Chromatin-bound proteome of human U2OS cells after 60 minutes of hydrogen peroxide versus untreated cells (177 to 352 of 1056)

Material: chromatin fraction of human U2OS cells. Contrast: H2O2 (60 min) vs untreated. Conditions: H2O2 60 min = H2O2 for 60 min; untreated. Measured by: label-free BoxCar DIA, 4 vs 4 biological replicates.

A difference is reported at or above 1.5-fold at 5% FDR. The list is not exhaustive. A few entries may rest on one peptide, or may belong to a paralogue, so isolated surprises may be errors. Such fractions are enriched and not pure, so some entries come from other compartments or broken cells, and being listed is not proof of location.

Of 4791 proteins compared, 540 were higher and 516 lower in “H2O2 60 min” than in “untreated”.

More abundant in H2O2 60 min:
HSPA9 (Stress-70 protein, mitochondrial): 3×, 4/4 agree; MAFF (Transcription factor MafF): 3×, 4/4 agree; IST1 (IST1 homolog): 2.9×, 4/4 agree; LSM5 (U6 snRNA-associated Sm-like protein LSm5): 2.9×, 4/4 agree; PMEL (Melanocyte protein PMEL): 2.9×, 4/4 agree; COQ5 (2-methoxy-6-polyprenyl-1,4-benzoquinol methylase, mitochondrial): 2.9×, 4/4 agree; ETHE1 (Persulfide dioxygenase ETHE1, mitochondrial): 2.8×, 4/4 agree; NFKB1 (Nuclear factor NF-kappa-B p105 subunit): 2.8×, 4/4 agree; RBM12 (RNA-binding protein 12): 2.8×, 4/4 agree; NABP1 (SOSS complex subunit B2): 2.8×, 4/4 agree; MAD2L2 (Mitotic spindle assembly checkpoint protein MAD2B): 2.8×, 4/4 agree; PRPSAP1 (Phosphoribosyl pyrophosphate synthase-associated protein 1): 2.8×, 4/4 agree.
EIF6 (Eukaryotic translation initiation factor 6): 2.8×, 4/4 agree; GNG10/DNAJC25 (Guanine nucleotide-binding protein G(I)/G(S)/G(O) subunit gamma-10): 2.8×, 4/4 agree; DCP2 (m7GpppN-mRNA hydrolase): 2.8×, 4/4 agree; GINS4 (DNA replication complex GINS protein SLD5): 2.8×, 4/4 agree; ACAT1 (Acetyl-CoA acetyltransferase, mitochondrial): 2.7×, 4/4 agree; C1orf159 (Uncharacterized protein C1orf159): 2.7×, 2/2 agree; PTBP1 (Polypyrimidine tract-binding protein 1): 2.7×, 4/4 agree; PAK4 (Serine/threonine-protein kinase PAK 4): 2.7×, 4/4 agree; DRG1 (Developmentally-regulated GTP-binding protein 1): 2.7×, 4/4 agree; PAK1IP1 (p21-activated protein kinase-interacting protein 1): 2.7×, 4/4 agree; PPIF (Peptidyl-prolyl cis-trans isomerase F, mitochondrial): 2.7×, 4/4 agree; ZBTB48 (Zinc finger and BTB domain-containing protein 48): 2.7×, 2/2 agree.
SRP9 (Signal recognition particle 9 kDa protein): 2.7×, 4/4 agree; APPL2 (DCC-interacting protein 13-beta): 2.7×, 4/4 agree; STARD3NL (STARD3 N-terminal-like protein): 2.6×, 2/2 agree; ELOF1 (Transcription elongation factor 1 homolog): 2.6×, 4/4 agree; LSM14A (Protein LSM14 homolog A): 2.6×, 4/4 agree; ANXA1 (Annexin A1): 2.6×, 4/4 agree; PWWP2A (PWWP domain-containing protein 2A): 2.6×, 4/4 agree; H1-0 (Histone H1.0): 2.6×, 4/4 agree; DNAJC9 (DnaJ homolog subfamily C member 9): 2.6×, 4/4 agree; HSPH1 (Heat shock protein 105 kDa): 2.6×, 4/4 agree; TOMM70 (Mitochondrial import receptor subunit TOM70): 2.5×, 4/4 agree; MACROH2A2 (Core histone macro-H2A.2): 2.5×, 4/4 agree.
PYCR1/PYCR2 (Pyrroline-5-carboxylate reductase 1, mitochondrial): 2.5×, 4/4 agree; CCDC86 (Coiled-coil domain-containing protein 86): 2.5×, 4/4 agree; CDKN1A (Cyclin-dependent kinase inhibitor 1): 2.5×, 4/4 agree; DDX49 (Probable ATP-dependent RNA helicase DDX49): 2.5×, 4/4 agree; ACADVL (Very long-chain specific acyl-CoA dehydrogenase, mitochondrial): 2.5×, 4/4 agree; LGMN (Legumain): 2.5×, 3/3 agree; RFTN1 (Raftlin): 2.5×, 4/4 agree; CCDC59 (Thyroid transcription factor 1-associated protein 26): 2.5×, 4/4 agree; RELA (Transcription factor p65): 2.5×, 4/4 agree; EXOSC5 (Exosome complex component RRP46): 2.5×, 4/4 agree; HSD17B11 (Estradiol 17-beta-dehydrogenase 11): 2.5×, 4/4 agree; XIRP2 (Xin actin-binding repeat-containing protein 2): 2.4×, 4/4 agree.
GUF1 (Translation factor GUF1, mitochondrial): 2.4×, 4/4 agree; LSM8 (U6 snRNA-associated Sm-like protein LSm8): 2.4×, 4/4 agree; TRA2B (Transformer-2 protein homolog beta): 2.4×, 4/4 agree; EDC3 (Enhancer of mRNA-decapping protein 3): 2.4×, 4/4 agree; ECE1 (Endothelin-converting enzyme 1): 2.4×, 4/4 agree; CD99 (CD99 antigen): 2.4×, 4/4 agree; AARS2 (Alanine--tRNA ligase, mitochondrial): 2.4×, 4/4 agree; MRPL12 (Large ribosomal subunit protein bL12m): 2.4×, 4/4 agree; BYSL (Bystin): 2.4×, 4/4 agree; UBFD1 (Ubiquitin domain-containing protein UBFD1): 2.4×, 3/3 agree; AHCYL1 (S-adenosylhomocysteine hydrolase-like protein 1): 2.4×, 4/4 agree; PTBP3/PTBP1 (Polypyrimidine tract-binding protein 3): 2.4×, 4/4 agree.
BZW1 (eIF5-mimic protein 2): 2.4×, 4/4 agree; ENO1 (Alpha-enolase): 2.4×, 4/4 agree; AUH (Methylglutaconyl-CoA hydratase, mitochondrial): 2.4×, 4/4 agree; RRP15 (RRP15-like protein): 2.4×, 4/4 agree; MYO6 (Unconventional myosin-VI): 2.4×, 4/4 agree; ETFA (Electron transfer flavoprotein subunit alpha, mitochondrial): 2.4×, 4/4 agree; DPYSL5 (Dihydropyrimidinase-related protein 5): 2.4×, 4/4 agree; CTNNAL1 (Alpha-catulin): 2.4×, 4/4 agree; CCT4 (T-complex protein 1 subunit delta): 2.4×, 4/4 agree; PARP2 (Poly [ADP-ribose] polymerase 2): 2.4×, 4/4 agree; PCBP1/PCBP2 (Poly(rC)-binding protein 1): 2.4×, 4/4 agree; CENPQ (Centromere protein Q): 2.4×, 4/4 agree.
TIMM8B (Mitochondrial import inner membrane translocase subunit Tim8 B): 2.4×, 4/4 agree; LETM1 (Mitochondrial proton/calcium exchanger protein): 2.3×, 4/4 agree; MSH3 (DNA mismatch repair protein Msh3): 2.3×, 4/4 agree; C5orf24 (UPF0461 protein C5orf24): 2.3×, 4/4 agree; H2BC12L/H2BC5/H2BC14 (Histone H2B type F-S): 2.3×, 4/4 agree; MED20 (Mediator of RNA polymerase II transcription subunit 20): 2.3×, 4/4 agree; DDX6 (Probable ATP-dependent RNA helicase DDX6): 2.3×, 4/4 agree; H1-1 (Histone H1.1): 2.3×, 4/4 agree; ZCRB1 (Zinc finger CCHC-type and RNA-binding motif-containing protein 1): 2.3×, 4/4 agree; YWHAB (14-3-3 protein beta/alpha): 2.3×, 4/4 agree.

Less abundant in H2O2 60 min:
VPS53 (Vacuolar protein sorting-associated protein 53 homolog): 2.6×, 3/3 agree; ZNF446 (Zinc finger protein 446): 2.6×, 4/4 agree; NFATC1 (Nuclear factor of activated T-cells, cytoplasmic 1): 2.5×, 3/3 agree; TAF4 (Transcription initiation factor TFIID subunit 4): 2.5×, 4/4 agree; FBN2 (Fibrillin-2): 2.5×, 2/2 agree; KCNN4 (Intermediate conductance calcium-activated potassium channel protein 4): 2.5×, 3/3 agree; NDUFB3 (NADH dehydrogenase [ubiquinone] 1 beta subcomplex subunit 3): 2.5×, 4/4 agree; PPP4R3A (Serine/threonine-protein phosphatase 4 regulatory subunit 3A): 2.5×, 4/4 agree; RPRD2 (Regulation of nuclear pre-mRNA domain-containing protein 2): 2.5×, 4/4 agree; BLTP3A (Bridge-like lipid transfer protein family member 3A): 2.5×, 4/4 agree; ZNF669 (Zinc finger protein 669): 2.5×, 2/2 agree; L1CAM (Neural cell adhesion molecule L1): 2.4×, 4/4 agree; GOLGB1 (Golgin subfamily B member 1): 2.4×, 4/4 agree; JARID2 (Protein Jumonji): 2.4×, 2/2 agree; ANKRD28 (Serine/threonine-protein phosphatase 6 regulatory ankyrin repeat subunit A): 2.4×, 2/2 agree; ERLEC1 (Endoplasmic reticulum lectin 1): 2.4×, 3/3 agree; COL11A1/COL5A1 (Collagen alpha-1(XI) chain): 2.4×, 4/4 agree; POLR3E (DNA-directed RNA polymerase III subunit RPC5): 2.4×, 3/3 agree; CPEB4 (Cytoplasmic polyadenylation element-binding protein 4): 2.4×, 2/2 agree; COL1A1 (Collagen alpha-1(I) chain): 2.4×, 4/4 agree; FAM20B (Glycosaminoglycan xylosylkinase): 2.4×, 3/3 agree; WASHC2A/WASHC2C (WASH complex subunit 2A): 2.4×, 3/3 agree; RRAGB/RRAGA (Ras-related GTP-binding protein B): 2.4×, 3/3 agree; GOT1 (Aspartate aminotransferase, cytoplasmic): 2.4×, 2/2 agree; RALBP1 (RalA-binding protein 1): 2.4×, 4/4 agree.
KIDINS220 (Kinase D-interacting substrate of 220 kDa): 2.4×, 4/4 agree; EPM2AIP1 (EPM2A-interacting protein 1): 2.3×, 4/4 agree; GOLIM4 (Golgi integral membrane protein 4): 2.3×, 4/4 agree; ANKFY1 (Rabankyrin-5): 2.3×, 4/4 agree; VPS51 (Vacuolar protein sorting-associated protein 51 homolog): 2.3×, 4/4 agree; BNIP1 (Vesicle transport protein SEC20): 2.3×, 4/4 agree; ODF2 (Outer dense fiber protein 2): 2.3×, 3/3 agree; CAPN2 (Calpain-2 catalytic subunit): 2.2×, 4/4 agree; GIGYF2 (GRB10-interacting GYF protein 2): 2.2×, 4/4 agree; ASB7 (Ankyrin repeat and SOCS box protein 7): 2.2×, 3/3 agree; NDUFB7 (NADH dehydrogenase [ubiquinone] 1 beta subcomplex subunit 7): 2.2×, 4/4 agree; AZI2 (5-azacytidine-induced protein 2): 2.2×, 3/3 agree; FOXK2 (Forkhead box protein K2): 2.2×, 4/4 agree; ABCF3 (ATP-binding cassette sub-family F member 3): 2.2×, 3/3 agree; TAOK1/TAOK3 (Serine/threonine-protein kinase TAO1): 2.2×, 4/4 agree; C2CD5 (C2 domain-containing protein 5): 2.2×, 4/4 agree; CTPS1 (CTP synthase 1): 2.2×, 4/4 agree; MARCHF5 (E3 ubiquitin-protein ligase MARCHF5): 2.2×, 3/3 agree; PCIF1 (mRNA (2'-O-methyladenosine-N(6)-)-methyltransferase): 2.2×, 4/4 agree; POLR3C (DNA-directed RNA polymerase III subunit RPC3): 2.2×, 4/4 agree; REPS1 (RalBP1-associated Eps domain-containing protein 1): 2.2×, 4/4 agree; CDCA7L (Cell division cycle-associated 7-like protein): 2.2×, 4/4 agree; TTC21B (Tetratricopeptide repeat protein 21B): 2.2×, 4/4 agree; TGM2 (Protein-glutamine gamma-glutamyltransferase 2): 2.2×, 4/4 agree; CDCA7 (Cell division cycle-associated protein 7): 2.1×, 4/4 agree.
TLK2 (Serine/threonine-protein kinase tousled-like 2): 2.1×, 4/4 agree; FAR1 (Fatty acyl-CoA reductase 1): 2.1×, 4/4 agree; P3H4 (Endoplasmic reticulum protein SC65): 2.1×, 4/4 agree; BCKDHA (2-oxoisovalerate dehydrogenase subunit alpha, mitochondrial): 2.1×, 4/4 agree; P3H3 (Prolyl 3-hydroxylase 3): 2.1×, 4/4 agree; ITPR3 (Inositol 1,4,5-trisphosphate-gated calcium channel ITPR3): 2.1×, 4/4 agree; ROCK2/ROCK1 (Rho-associated protein kinase 2): 2.1×, 4/4 agree; EIF4A2 (Eukaryotic initiation factor 4A-II): 2.1×, 4/4 agree; SAMD4A (Protein Smaug homolog 1): 2.1×, 3/3 agree; BCKDHB (2-oxoisovalerate dehydrogenase subunit beta, mitochondrial): 2.1×, 4/4 agree; ZFHX4 (Zinc finger homeobox protein 4): 2.1×, 4/4 agree; HDAC6 (Protein deacetylase HDAC6): 2.1×, 4/4 agree; TRERF1 (Transcriptional-regulating factor 1): 2.1×, 2/2 agree; MYORG (Myogenesis-regulating glycosidase): 2.1×, 3/3 agree; GCC2 (GRIP and coiled-coil domain-containing protein 2): 2×, 4/4 agree; WASHC5 (WASH complex subunit 5): 2×, 4/4 agree; XPR1 (Solute carrier family 53 member 1): 2×, 4/4 agree; FBXO45 (F-box/SPRY domain-containing protein 1): 2×, 3/3 agree; MATN2 (Matrilin-2): 2×, 4/4 agree; EPHX1 (Epoxide hydrolase 1): 2×, 4/4 agree; NAMPT (Nicotinamide phosphoribosyltransferase): 2×, 4/4 agree; BRD2 (Bromodomain-containing protein 2): 2×, 4/4 agree; ASAP2/ASAP1 (Arf-GAP with SH3 domain, ANK repeat and PH domain-containing protein 2): 2×, 3/3 agree; EIF3C (Eukaryotic translation initiation factor 3 subunit C): 2×, 4/4 agree; STAT1 (Signal transducer and activator of transcription 1-alpha/beta): 2×, 4/4 agree.
NFIX (Nuclear factor 1 X-type): 2×, 4/4 agree; PMPCA (Mitochondrial-processing peptidase subunit alpha): 2×, 4/4 agree; PBX2 (Pre-B-cell leukemia transcription factor 2): 2×, 2/2 agree; PDLIM2 (PDZ and LIM domain protein 2): 2×, 4/4 agree; KMT2D (Histone-lysine N-methyltransferase 2D): 2×, 4/4 agree; ZNF608 (Zinc finger protein 608): 2×, 4/4 agree; COL5A1 (Collagen alpha-1(V) chain): 2×, 4/4 agree.

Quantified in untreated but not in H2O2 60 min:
ZNF692 (Zinc finger protein 692): 4/4 replicates; SPHK2 (Sphingosine kinase 2): 4/4 replicates; NTN1 (Netrin-1): 4/4 replicates; WASF3 (Actin-binding protein WASF3): 4/4 replicates; DNAAF5 (Dynein axonemal assembly factor 5): 4/4 replicates; MCRIP2 (MAPK regulated corepressor interacting protein 2): 4/4 replicates; FDPS (Farnesyl pyrophosphate synthase): 4/4 replicates; ZSCAN12 (Zinc finger and SCAN domain-containing protein 12): 4/4 replicates; DMXL1 (DmX-like protein 1): 4/4 replicates; UBE2O ((E3-independent) E2 ubiquitin-conjugating enzyme): 4/4 replicates; BTBD1 (BTB/POZ domain-containing protein 1): 4/4 replicates; LOXL4 (Lysyl oxidase homolog 4): 4/4 replicates.